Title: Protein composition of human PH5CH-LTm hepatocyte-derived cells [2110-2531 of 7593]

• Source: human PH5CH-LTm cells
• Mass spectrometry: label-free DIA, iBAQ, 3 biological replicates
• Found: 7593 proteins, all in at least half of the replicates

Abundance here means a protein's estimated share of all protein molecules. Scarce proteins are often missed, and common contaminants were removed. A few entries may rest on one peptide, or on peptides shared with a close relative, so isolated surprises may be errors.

• FOXK1 (Forkhead box protein K1); 26 ppm
• LIG1 (DNA ligase 1); 26 ppm
• BPHL (Serine hydrolase BPHL); 26 ppm
• GADD45GIP1 (Large ribosomal subunit protein mL64); 26 ppm
• ECH1 (Delta(3,5)-Delta(2,4)-dienoyl-CoA isomerase, mitochondrial); 26 ppm
• MOGS (Mannosyl-oligosaccharide glucosidase); 26 ppm
• GCA (Grancalcin); 26 ppm
• SH3GLB2 (Endophilin-B2); 26 ppm
• RNASEH2A (Ribonuclease H2 subunit A); 26 ppm
• GOLPH3 (Golgi phosphoprotein 3); 26 ppm
• VTI1B (Vesicle transport through interaction with t-SNAREs homolog 1B); 26 ppm
• NCK1 (SH2/SH3 adapter protein NCK1); 26 ppm
• EDIL3 (EGF-like repeat and discoidin I-like domain-containing protein 3); 26 ppm
• IRGQ (Immunity-related GTPase family Q protein); 26 ppm
• MRPL37 (Large ribosomal subunit protein mL37); 26 ppm
• MRPS31 (Small ribosomal subunit protein mS31); 26 ppm
• GOLGA7 (Golgin subfamily A member 7); 26 ppm
• GFPT2 (Glutamine--fructose-6-phosphate aminotransferase [isomerizing] 2); 26 ppm
• COPG2 (Coatomer subunit gamma-2); 26 ppm
• MRM3 (rRNA methyltransferase 3, mitochondrial); 26 ppm
• RANBP3 (Ran-binding protein 3); 26 ppm
• MCMBP (Mini-chromosome maintenance complex-binding protein); 26 ppm
• NEU1 (Sialidase-1); 26 ppm
• DCK (Deoxycytidine kinase); 26 ppm
• CCDC25 (Coiled-coil domain-containing protein 25); 26 ppm
• TMEM65 (Transmembrane protein 65); 26 ppm
• NHLRC2 (NHL repeat-containing protein 2); 26 ppm
• UNG (Uracil-DNA glycosylase); 26 ppm
• PFKM (ATP-dependent 6-phosphofructokinase, muscle type); 26 ppm
• SLC25A10 (Mitochondrial dicarboxylate carrier); 26 ppm
• EIF2B3 (Translation initiation factor eIF2B subunit gamma); 26 ppm
• POLR2G (DNA-directed RNA polymerase II subunit RPB7); 26 ppm
• SAMM50 (Sorting and assembly machinery component 50 homolog); 26 ppm
• LAMC1 (Laminin subunit gamma-1); 26 ppm
• NUP107 (Nuclear pore complex protein Nup107); 26 ppm
• ANKFY1 (Rabankyrin-5); 26 ppm
• POLR2C (DNA-directed RNA polymerase II subunit RPB3); 26 ppm
• TP53RK (EKC/KEOPS complex subunit TP53RK); 26 ppm
• OXSR1 (Serine/threonine-protein kinase OSR1); 26 ppm
• SDC1 (Syndecan-1); 26 ppm
• TUSC2 (Tumor suppressor candidate 2); 26 ppm
• ECPAS (Proteasome adapter and scaffold protein ECM29); 26 ppm
• OXCT1 (Succinyl-CoA:3-ketoacid coenzyme A transferase 1, mitochondrial); 26 ppm
• RAB35 (Ras-related protein Rab-35); 26 ppm
• HACD3 (Very-long-chain (3R)-3-hydroxyacyl-CoA dehydratase 3); 26 ppm
• EXOSC3 (Exosome complex component RRP40); 25 ppm
• PICALM (Phosphatidylinositol-binding clathrin assembly protein); 25 ppm
• CAVIN2 (Caveolae-associated protein 2); 25 ppm
• ATP6V1D (V-type proton ATPase subunit D); 25 ppm
• PPP5C (Serine/threonine-protein phosphatase 5); 25 ppm
• TARS2 (Threonine--tRNA ligase, mitochondrial); 25 ppm
• JUN (Transcription factor Jun); 25 ppm
• HMBS (Porphobilinogen deaminase); 25 ppm
• ECHDC1 (Ethylmalonyl-CoA decarboxylase); 25 ppm
• MTHFD1L (Monofunctional C1-tetrahydrofolate synthase, mitochondrial); 25 ppm
• EXOSC10 (Exosome complex component 10); 25 ppm
• CCDC134 (Coiled-coil domain-containing protein 134); 25 ppm
• EXOSC9 (Exosome complex component RRP45); 25 ppm
• PRKAA1 (5'-AMP-activated protein kinase catalytic subunit alpha-1); 25 ppm
• NDUFA9 (NADH dehydrogenase [ubiquinone] 1 alpha subcomplex subunit 9, mitochondrial); 25 ppm
• GMDS (GDP-mannose 4,6 dehydratase); 25 ppm
• C1orf198 (Uncharacterized protein C1orf198); 25 ppm
• SPAG7 (Sperm-associated antigen 7); 25 ppm
• FKBP5 (Peptidyl-prolyl cis-trans isomerase FKBP5); 25 ppm
• HUWE1 (E3 ubiquitin-protein ligase HUWE1); 25 ppm
• AK3 (GTP:AMP phosphotransferase AK3, mitochondrial); 25 ppm
• VRK1 (Serine/threonine-protein kinase VRK1); 25 ppm
• MEA1 (Male-enhanced antigen 1); 25 ppm
• UBXN4 (UBX domain-containing protein 4); 25 ppm
• SCARB2 (Lysosome membrane protein 2); 25 ppm
• TOMM6 (Mitochondrial import receptor subunit TOM6 homolog); 25 ppm
• NFYA (Nuclear transcription factor Y subunit alpha); 25 ppm
• MFAP1 (Microfibrillar-associated protein 1); 25 ppm
• NCAPG (Condensin complex subunit 3); 25 ppm
• FAM32A (Protein FAM32A); 25 ppm
• NDUFAB1 (Acyl carrier protein, mitochondrial); 25 ppm
• ELAC2 (Zinc phosphodiesterase ELAC protein 2); 25 ppm
• RPAP3 (RNA polymerase II-associated protein 3); 25 ppm
• MRPS24 (Small ribosomal subunit protein uS3m); 25 ppm
• GLRX5 (Glutaredoxin-related protein 5, mitochondrial); 25 ppm
• SNTB2 (Beta-2-syntrophin); 25 ppm
• FLOT1 (Flotillin-1); 25 ppm
• CDC34 (Ubiquitin-conjugating enzyme E2 R1); 25 ppm
• SH3GLB1 (Endophilin-B1); 25 ppm
• NIF3L1 (NIF3-like protein 1); 25 ppm
• ISOC1 (Isochorismatase domain-containing protein 1); 25 ppm
• MDC1 (Mediator of DNA damage checkpoint protein 1); 24 ppm
• CPOX (Oxygen-dependent coproporphyrinogen-III oxidase, mitochondrial); 24 ppm
• NDUFA2 (NADH dehydrogenase [ubiquinone] 1 alpha subcomplex subunit 2); 24 ppm
• TUBA4A (Tubulin alpha-4A chain); 24 ppm
• UQCRQ (Cytochrome b-c1 complex subunit 8); 24 ppm
• DAB2 (Disabled homolog 2); 24 ppm
• SUPT5H (Transcription elongation factor SPT5); 24 ppm
• MRI1 (Methylthioribose-1-phosphate isomerase); 24 ppm
• TECR (Very-long-chain enoyl-CoA reductase); 24 ppm
• NAE1 (NEDD8-activating enzyme E1 regulatory subunit); 24 ppm
• CDCA8 (Borealin); 24 ppm
• MICOS13 (MICOS complex subunit MIC13); 24 ppm
• FAHD2A (Oxaloacetate tautomerase FAHD2A, mitochondrial); 24 ppm
• NUP133 (Nuclear pore complex protein Nup133); 24 ppm
• RNF181 (E3 ubiquitin-protein ligase RNF181); 24 ppm
• ABHD12 (Lysophosphatidylserine lipase ABHD12); 24 ppm
• GTF2B (Transcription initiation factor IIB); 24 ppm
• TMEM97 (Sigma intracellular receptor 2); 24 ppm
• PTPN2 (Tyrosine-protein phosphatase non-receptor type 2); 24 ppm
• MRPL46 (Large ribosomal subunit protein mL46); 24 ppm
• MOCS2 (Molybdopterin synthase sulfur carrier subunit); 24 ppm
• PRPSAP1 (Phosphoribosyl pyrophosphate synthase-associated protein 1); 24 ppm
• P3H1 (Prolyl 3-hydroxylase 1); 24 ppm
• IGFBP4 (Insulin-like growth factor-binding protein 4); 24 ppm
• ABCF3 (ATP-binding cassette sub-family F member 3); 24 ppm
• KATNA1 (Katanin p60 ATPase-containing subunit A1); 24 ppm
• FTO (Alpha-ketoglutarate-dependent dioxygenase FTO); 24 ppm
• NRF1 (Nuclear respiratory factor 1); 24 ppm
• DHX16 (Pre-mRNA-splicing factor ATP-dependent RNA helicase DHX16); 24 ppm
• RAP1A (Ras-related protein Rap-1A); 24 ppm
• IFI35 (Interferon-induced 35 kDa protein); 24 ppm
• TSPAN3 (Tetraspanin-3); 24 ppm
• RFC1 (Replication factor C subunit 1); 24 ppm
• ARHGAP17 (Rho GTPase-activating protein 17); 24 ppm
• THOC1 (THO complex subunit 1); 24 ppm
• STX4 (Syntaxin-4); 24 ppm
• NUDCD3 (NudC domain-containing protein 3); 24 ppm
• KRI1 (Protein KRI1 homolog); 24 ppm
• NQO2 (Ribosyldihydronicotinamide dehydrogenase [quinone]); 24 ppm
• COX7A2L (Cytochrome c oxidase subunit 7A2-like, mitochondrial); 24 ppm
• CPPED1 (Serine/threonine-protein phosphatase CPPED1); 24 ppm
• NHERF2 (Na(+)/H(+) exchange regulatory cofactor NHE-RF2); 24 ppm
• LYPLA2 (Acyl-protein thioesterase 2); 24 ppm
• RBBP9 (Serine hydrolase RBBP9); 24 ppm
• LYAR (Cell growth-regulating nucleolar protein); 24 ppm
• CCDC12 (Coiled-coil domain-containing protein 12); 24 ppm
• SNX17 (Sorting nexin-17); 24 ppm
• MAGT1 (Dolichyl-diphosphooligosaccharide--protein glycosyltransferase subunit MAGT1); 24 ppm
• MTFP1 (Mitochondrial fission process protein 1); 24 ppm
• NCBP3 (Nuclear cap-binding protein subunit 3); 24 ppm
• PRPH (Peripherin); 24 ppm
• DDRGK1 (DDRGK domain-containing protein 1); 24 ppm
• SERPINB8 (Serpin B8); 24 ppm
• GIGYF2 (GRB10-interacting GYF protein 2); 24 ppm
• AAR2 (Protein AAR2 homolog); 24 ppm
• POLD1 (DNA polymerase delta catalytic subunit); 24 ppm
• PNPO (Pyridoxine-5'-phosphate oxidase); 24 ppm
• IRF2BP2 (Interferon regulatory factor 2-binding protein 2); 23 ppm
• RBM26 (RNA-binding protein 26); 23 ppm
• DDX50 (ATP-dependent RNA helicase DDX50); 23 ppm
• BAIAP2 (BAR/IMD domain-containing adapter protein 2); 23 ppm
• SPTLC1 (Serine palmitoyltransferase 1); 23 ppm
• ATL3 (Atlastin-3); 23 ppm
• MRPS14 (Small ribosomal subunit protein uS14m); 23 ppm
• JMJD6 (Bifunctional arginine demethylase and lysyl-hydroxylase JMJD6); 23 ppm
• AMPD2 (AMP deaminase 2); 23 ppm
• CDH2 (Cadherin-2); 23 ppm
• ECI2 (Enoyl-CoA delta isomerase 2); 23 ppm
• NDUFC2 (NADH dehydrogenase [ubiquinone] 1 subunit C2); 23 ppm
• C11orf68 (UPF0696 protein C11orf68); 23 ppm
• PI4K2A (Phosphatidylinositol 4-kinase type 2-alpha); 23 ppm
• SEC23B (Protein transport protein Sec23B); 23 ppm
• NUDT16L1 (Tudor-interacting repair regulator protein); 23 ppm
• MBD1 (Methyl-CpG-binding domain protein 1); 23 ppm
• MAPRE2 (Microtubule-associated protein RP/EB family member 2); 23 ppm
• HSPA14 (Heat shock 70 kDa protein 14); 23 ppm
• CETN2 (Centrin-2); 23 ppm
• MAP7D3 (MAP7 domain-containing protein 3); 23 ppm
• TRMT6 (tRNA (adenine(58)-N(1))-methyltransferase non-catalytic subunit TRM6); 23 ppm
• GEMIN5 (Gem-associated protein 5); 23 ppm
• MIX23 (Protein MIX23); 23 ppm
• MRPL44 (Large ribosomal subunit protein mL44); 23 ppm
• GMPPA (Mannose-1-phosphate guanylyltransferase regulatory subunit alpha); 23 ppm
• DDI2 (Protein DDI1 homolog 2); 23 ppm
• SEC61A2 (Protein transport protein Sec61 subunit alpha isoform 2); 23 ppm
• RAB3GAP2 (Rab3 GTPase-activating protein non-catalytic subunit); 23 ppm
• AP1G1 (AP-1 complex subunit gamma-1); 23 ppm
• TGFBI (Transforming growth factor-beta-induced protein ig-h3); 23 ppm
• LSS (Lanosterol synthase); 23 ppm
• ATXN7L3B (Ataxin-7-like protein 3B); 23 ppm
• NFATC2IP (NFATC2-interacting protein); 23 ppm
• HAS1 (Hyaluronan synthase 1); 23 ppm
• GALM (Galactose mutarotase); 23 ppm
• DNAJB12 (DnaJ homolog subfamily B member 12); 23 ppm
• TMEM205 (Transmembrane protein 205); 23 ppm
• KTI12 (Protein KTI12 homolog); 23 ppm
• NXT1 (NTF2-related export protein 1); 23 ppm
• STK3 (Serine/threonine-protein kinase 3); 23 ppm
• CYRIA (CYFIP-related Rac1 interactor A); 23 ppm
• MAPK3 (Mitogen-activated protein kinase 3); 23 ppm
• WDR12 (Ribosome biogenesis protein WDR12); 23 ppm
• NUDT16 (U8 snoRNA-decapping enzyme); 23 ppm
• BACC1 (BPTF-associated chromatin complex component 1); 23 ppm
• RAMAC (RNA guanine-N7 methyltransferase activating subunit); 23 ppm
• FERMT2 (Fermitin family homolog 2); 23 ppm
• AP3B1 (AP-3 complex subunit beta-1); 23 ppm
• BROX (BRO1 domain-containing protein BROX); 23 ppm
• LAMB1 (Laminin subunit beta-1); 23 ppm
• AP1B1 (AP-1 complex subunit beta-1); 23 ppm
• LSM14A (Protein LSM14 homolog A); 23 ppm
• CEPT1 (Choline/ethanolaminephosphotransferase 1); 23 ppm
• SRA1 (Steroid receptor RNA activator 1); 23 ppm
• FBLIM1 (Filamin-binding LIM protein 1); 23 ppm
• CHMP2B (Charged multivesicular body protein 2b); 23 ppm
• C8orf33 (UPF0488 protein C8orf33); 23 ppm
• NUSAP1 (Nucleolar and spindle-associated protein 1); 23 ppm
• CWF19L1 (CWF19-like protein 1); 23 ppm
• DHODH (Dihydroorotate dehydrogenase (quinone), mitochondrial); 23 ppm
• CDC20 (Cell division cycle protein 20 homolog); 22 ppm
• CDK5 (Cyclin-dependent kinase 5); 22 ppm
• RPE (Ribulose-phosphate 3-epimerase); 22 ppm
• TRIP10 (Cdc42-interacting protein 4); 22 ppm
• RUFY1 (RUN and FYVE domain-containing protein 1); 22 ppm
• MPRIP (Myosin phosphatase Rho-interacting protein); 22 ppm
• PITRM1 (Presequence protease, mitochondrial); 22 ppm
• DIMT1 (Dimethyladenosine transferase); 22 ppm
• THYN1 (Thymocyte nuclear protein 1); 22 ppm
• PAM16 (Mitochondrial import inner membrane translocase subunit TIM16); 22 ppm
• MAFF (Transcription factor MafF); 22 ppm
• XRCC1 (DNA repair protein XRCC1); 22 ppm
• TMEM256 (Transmembrane protein 256); 22 ppm
• RAP2C (Ras-related protein Rap-2c); 22 ppm
• XPOT (Exportin-T); 22 ppm
• HOOK3 (Protein Hook homolog 3); 22 ppm
• SUPT6H (Transcription elongation factor SPT6); 22 ppm
• SNRPB2 (U2 small nuclear ribonucleoprotein B''); 22 ppm
• KDSR (3-ketodihydrosphingosine reductase); 22 ppm
• LRRC57 (Leucine-rich repeat-containing protein 57); 22 ppm
• CAB39 (Calcium-binding protein 39); 22 ppm
• PRPF38A (Pre-mRNA-splicing factor 38A); 22 ppm
• CUL1 (Cullin-1); 22 ppm
• SCYL1 (N-terminal kinase-like protein); 22 ppm
• NDC80 (Kinetochore protein NDC80 homolog); 22 ppm
• ESYT2 (Extended synaptotagmin-2); 22 ppm
• NECTIN2 (Nectin-2); 22 ppm
• ORMDL2 (ORM1-like protein 2); 22 ppm
• RAB5B (Ras-related protein Rab-5B); 22 ppm
• TOLLIP (Toll-interacting protein); 22 ppm
• CFDP1 (Craniofacial development protein 1); 22 ppm
• NIPSNAP2 (Protein NipSnap homolog 2); 22 ppm
• HEBP2 (Heme-binding protein 2); 22 ppm
• CSRP2 (Cysteine and glycine-rich protein 2); 22 ppm
• LUZP1 (Leucine zipper protein 1); 22 ppm
• SMARCE1 (SWI/SNF-related matrix-associated actin-dependent regulator of chromatin subfamily E member 1); 22 ppm
• F11R (Junctional adhesion molecule A); 22 ppm
• MPHOSPH6 (M-phase phosphoprotein 6); 22 ppm
• ZC3H11A (Zinc finger CCCH domain-containing protein 11A); 22 ppm
• BAZ1B (Tyrosine-protein kinase BAZ1B); 22 ppm
• AKT1S1 (Proline-rich AKT1 substrate 1); 22 ppm
• KIF22 (Kinesin-like protein KIF22); 22 ppm
• NDUFS6 (NADH dehydrogenase [ubiquinone] iron-sulfur protein 6, mitochondrial); 22 ppm
• RRP1B (Ribosomal RNA processing protein 1 homolog B); 22 ppm
• MPG (DNA-3-methyladenine glycosylase); 22 ppm
• NFYC (Nuclear transcription factor Y subunit gamma); 22 ppm
• POLR1E (DNA-directed RNA polymerase I subunit RPA49); 22 ppm
• SNX27 (Sorting nexin-27); 22 ppm
• TOR1AIP2 (Torsin-1A-interacting protein 2); 22 ppm
• ALDH3A2 (Aldehyde dehydrogenase family 3 member A2); 22 ppm
• CHMP6 (Charged multivesicular body protein 6); 22 ppm
• CASP3 (Caspase-3); 22 ppm
• RAB22A (Ras-related protein Rab-22A); 22 ppm
• GABPA (GA-binding protein alpha chain); 22 ppm
• ZNF593 (Zinc finger protein 593); 22 ppm
• RWDD4 (RWD domain-containing protein 4); 22 ppm
• MAIP1 (m-AAA protease-interacting protein 1, mitochondrial); 22 ppm
• METAP1 (Methionine aminopeptidase 1); 22 ppm
• MAPK14 (Mitogen-activated protein kinase 14); 22 ppm
• PCCA (Propionyl-CoA carboxylase alpha chain, mitochondrial); 22 ppm
• DDX41 (Probable ATP-dependent RNA helicase DDX41); 22 ppm
• FIS1 (Mitochondrial fission 1 protein); 22 ppm
• MLF2 (Myeloid leukemia factor 2); 22 ppm
• PPP2R2A (Serine/threonine-protein phosphatase 2A 55 kDa regulatory subunit B alpha isoform); 22 ppm
• M6PR (Cation-dependent mannose-6-phosphate receptor); 22 ppm
• MARCKSL1 (MARCKS-related protein); 22 ppm
• DNAJB6 (DnaJ homolog subfamily B member 6); 22 ppm
• BIN3 (Bridging integrator 3); 22 ppm
• MOB2 (MOB kinase activator 2); 22 ppm
• RABGGTA (Geranylgeranyl transferase type-2 subunit alpha); 21 ppm
• ALDH16A1 (Aldehyde dehydrogenase family 16 member A1); 21 ppm
• GTF2A2 (Transcription initiation factor IIA subunit 2); 21 ppm
• COMMD10 (COMM domain-containing protein 10); 21 ppm
• SELENBP1 (Methanethiol oxidase); 21 ppm
• UBE2G2 (Ubiquitin-conjugating enzyme E2 G2); 21 ppm
• POTEF (POTE ankyrin domain family member F); 21 ppm
• FAM3C (Protein FAM3C); 21 ppm
• GATC (Glutamyl-tRNA(Gln) amidotransferase subunit C, mitochondrial); 21 ppm
• SMARCB1 (SWI/SNF-related matrix-associated actin-dependent regulator of chromatin subfamily B member 1); 21 ppm
• MRPL19 (Large ribosomal subunit protein bL19m); 21 ppm
• PPIE (Peptidyl-prolyl cis-trans isomerase E); 21 ppm
• PWP1 (Periodic tryptophan protein 1 homolog); 21 ppm
• RTCA (RNA 3'-terminal phosphate cyclase); 21 ppm
• RNF20 (E3 ubiquitin-protein ligase BRE1A); 21 ppm
• MAX (Protein max); 21 ppm
• FN3KRP (Ketosamine-3-kinase); 21 ppm
• FMC1 (Protein FMC1 homolog); 21 ppm
• TMEM192 (Transmembrane protein 192); 21 ppm
• NFKB2 (Nuclear factor NF-kappa-B p100 subunit); 21 ppm
• ENOPH1 (Enolase-phosphatase E1); 21 ppm
• TATDN1 (Deoxyribonuclease TATDN1); 21 ppm
• RNF114 (E3 ubiquitin-protein ligase RNF114); 21 ppm
• NAPG (Gamma-soluble NSF attachment protein); 21 ppm
• YLPM1 (YLP motif-containing protein 1); 21 ppm
• LARP7 (La-related protein 7); 21 ppm
• COPS7B (COP9 signalosome complex subunit 7b); 21 ppm
• ACADSB (Short/branched chain specific acyl-CoA dehydrogenase, mitochondrial); 21 ppm
• ERAL1 (GTPase Era, mitochondrial); 21 ppm
• PTRHD1 (Putative peptidyl-tRNA hydrolase PTRHD1); 21 ppm
• HSDL2 (Hydroxysteroid dehydrogenase-like protein 2); 21 ppm
• COA3 (Cytochrome c oxidase assembly factor 3 homolog, mitochondrial); 21 ppm
• PML (Protein PML); 21 ppm
• NACAD (NAC-alpha domain-containing protein 1); 21 ppm
• OXA1L (Mitochondrial inner membrane protein OXA1L); 21 ppm
• VAMP7 (Vesicle-associated membrane protein 7); 21 ppm
• THUMPD1 (THUMP domain-containing protein 1); 21 ppm
• KANK2 (KN motif and ankyrin repeat domain-containing protein 2); 21 ppm
• SAP30BP (SAP30-binding protein); 21 ppm
• DNAJC11 (DnaJ homolog subfamily C member 11); 21 ppm
• RBM38 (RNA-binding protein 38); 21 ppm
• MRPL20 (Large ribosomal subunit protein bL20m); 21 ppm
• ZFPL1 (Zinc finger protein-like 1); 21 ppm
• NDUFA12 (NADH dehydrogenase [ubiquinone] 1 alpha subcomplex subunit 12); 21 ppm
• EXOSC7 (Exosome complex component RRP42); 21 ppm
• OVCA2 (Esterase OVCA2); 21 ppm
• AARSD1 (Alanyl-tRNA editing protein Aarsd1); 21 ppm
• STXBP2 (Syntaxin-binding protein 2); 21 ppm
• CDIPT (CDP-diacylglycerol--inositol 3-phosphatidyltransferase); 21 ppm
• ME2 (NAD-dependent malic enzyme, mitochondrial); 21 ppm
• STX5 (Syntaxin-5); 21 ppm
• DLGAP5 (Disks large-associated protein 5); 21 ppm
• RBM34 (RNA-binding protein 34); 21 ppm
• SNAPIN (SNARE-associated protein Snapin); 21 ppm
• UBA5 (Ubiquitin-like modifier-activating enzyme 5); 20 ppm
• PCLAF (PCNA-associated factor); 20 ppm
• ATP5IF1 (ATPase inhibitor, mitochondrial); 20 ppm
• PTGES2 (Prostaglandin E synthase 2); 20 ppm
• STIM1 (Stromal interaction molecule 1); 20 ppm
• AKAP17A (A-kinase anchor protein 17A); 20 ppm
• CNOT1 (CCR4-NOT transcription complex subunit 1); 20 ppm
• IWS1 (Protein IWS1 homolog); 20 ppm
• EIF4G3 (Eukaryotic translation initiation factor 4 gamma 3); 20 ppm
• FADS1 (Acyl-CoA (8-3)-desaturase); 20 ppm
• HEXA (Beta-hexosaminidase subunit alpha); 20 ppm
• CSTF3 (Cleavage stimulation factor subunit 3); 20 ppm
• NBN (Nibrin); 20 ppm
• ACAD9 (Complex I assembly factor ACAD9, mitochondrial); 20 ppm
• TBCD (Tubulin-specific chaperone D); 20 ppm
• NELFB (Negative elongation factor B); 20 ppm
• CLASP1 (CLIP-associating protein 1); 20 ppm
• PHAX (Phosphorylated adapter RNA export protein); 20 ppm
• ME1 (NADP-dependent malic enzyme); 20 ppm
• PLRG1 (Pleiotropic regulator 1); 20 ppm
• RCL1 (RNA 3'-terminal phosphate cyclase-like protein); 20 ppm
• PARD6B (Partitioning defective 6 homolog beta); 20 ppm
• ADNP (Activity-dependent neuroprotector homeobox protein); 20 ppm
• SEC63 (Translocation protein SEC63 homolog); 20 ppm
• BUD23 (18S rRNA (guanine-N(7))-methyltransferase); 20 ppm
• ABI2 (Abl interactor 2); 20 ppm
• NECAP1 (Adaptin ear-binding coat-associated protein 1); 20 ppm
• FHL3 (Four and a half LIM domains protein 3); 20 ppm
• Q6ZSR9 (Uncharacterized protein FLJ45252); 20 ppm
• RBM7 (RNA-binding protein 7); 20 ppm
• LEO1 (RNA polymerase-associated protein LEO1); 20 ppm
• ADA (Adenosine deaminase); 20 ppm
• ZNHIT2 (Zinc finger HIT domain-containing protein 2); 20 ppm
• PODXL (Podocalyxin); 20 ppm
• PPP3CB (Serine/threonine-protein phosphatase 2B catalytic subunit beta isoform); 20 ppm
• CUL3 (Cullin-3); 20 ppm
• TMEM11 (Transmembrane protein 11, mitochondrial); 20 ppm
• DDX24 (ATP-dependent RNA helicase DDX24); 20 ppm
• XAB2 (Pre-mRNA-splicing factor SYF1); 20 ppm
• MRPL16 (Large ribosomal subunit protein uL16m); 20 ppm
• EIF2B1 (Translation initiation factor eIF2B subunit alpha); 20 ppm
• NUDT3 (Diphosphoinositol polyphosphate phosphohydrolase 1); 20 ppm
• PPCS (Phosphopantothenate--cysteine ligase); 20 ppm
• EBP (3-beta-hydroxysteroid-Delta(8),Delta(7)-isomerase); 20 ppm
• ITGAV (Integrin alpha-V); 20 ppm
• C1D (Nuclear nucleic acid-binding protein C1D); 20 ppm
• NDUFA10 (NADH dehydrogenase [ubiquinone] 1 alpha subcomplex subunit 10, mitochondrial); 20 ppm
• PAK4 (Serine/threonine-protein kinase PAK 4); 20 ppm
• MRGBP (MRG/MORF4L-binding protein); 20 ppm
• DOHH (Deoxyhypusine hydroxylase); 20 ppm
• FKBP14 (Peptidyl-prolyl cis-trans isomerase FKBP14); 20 ppm
• MRPL21 (Large ribosomal subunit protein bL21m); 20 ppm
• AVEN (Cell death regulator Aven); 20 ppm
• RAB3GAP1 (Rab3 GTPase-activating protein catalytic subunit); 20 ppm
• ARMC6 (Armadillo repeat-containing protein 6); 20 ppm
• ATP6V1H (V-type proton ATPase subunit H); 20 ppm
• LSG1 (Large subunit GTPase 1 homolog); 20 ppm
• TUBGCP2 (Gamma-tubulin complex component 2); 20 ppm
• CAMK2D (Calcium/calmodulin-dependent protein kinase type II subunit delta); 20 ppm
• ISY1 (Pre-mRNA-splicing factor ISY1 homolog); 20 ppm
• MRPL39 (Large ribosomal subunit protein mL39); 20 ppm
• SCAMP2 (Secretory carrier-associated membrane protein 2); 20 ppm
• PSMB10 (Proteasome subunit beta type-10); 20 ppm
• YARS2 (Tyrosine--tRNA ligase, mitochondrial); 20 ppm
• DERL2 (Derlin-2); 19 ppm, found in 2 of 3
• CYB5B (Cytochrome b5 type B); 19 ppm
• CCNB2 (G2/mitotic-specific cyclin-B2); 19 ppm
• IAH1 (Isoamyl acetate-hydrolyzing esterase 1 homolog); 19 ppm
• AP2A2 (AP-2 complex subunit alpha-2); 19 ppm
• PPP1R8 (Nuclear inhibitor of protein phosphatase 1); 19 ppm
• DNM1 (Dynamin-1); 19 ppm
• TMEM165 (Putative divalent cation/proton antiporter TMEM165); 19 ppm
• HTATIP2 (Protein HTATIP2); 19 ppm
• UTP25 (U3 small nucleolar RNA-associated protein 25 homolog); 19 ppm
• PTBP2 (Polypyrimidine tract-binding protein 2); 19 ppm
• TBL3 (Transducin beta-like protein 3); 19 ppm
• WDHD1 (WD repeat and HMG-box DNA-binding protein 1); 19 ppm
• MARK2 (Serine/threonine-protein kinase MARK2); 19 ppm
• TBC1D13 (TBC1 domain family member 13); 19 ppm
• PAPOLA (Poly(A) polymerase alpha); 19 ppm
• POP7 (Ribonuclease P protein subunit p20); 19 ppm
• PSAP (Prosaposin); 19 ppm
• GNL3L (Guanine nucleotide-binding protein-like 3-like protein); 19 ppm
• RAD18 (E3 ubiquitin-protein ligase RAD18); 19 ppm
• METAP2 (Methionine aminopeptidase 2); 19 ppm
• EPN1 (Epsin-1); 19 ppm
• NDUFAF3 (NADH dehydrogenase [ubiquinone] 1 alpha subcomplex assembly factor 3); 19 ppm
• FAH (Fumarylacetoacetase); 19 ppm
• QSOX1 (Sulfhydryl oxidase 1); 19 ppm
• HK2 (Hexokinase-2); 19 ppm
• PITPNA (Phosphatidylinositol transfer protein alpha isoform); 19 ppm
• RMDN1 (Regulator of microtubule dynamics protein 1); 19 ppm
• LYPLAL1 (Lysophospholipase-like protein 1); 19 ppm
• DHRS7B (Dehydrogenase/reductase SDR family member 7B); 19 ppm
• LAMTOR2 (Ragulator complex protein LAMTOR2); 19 ppm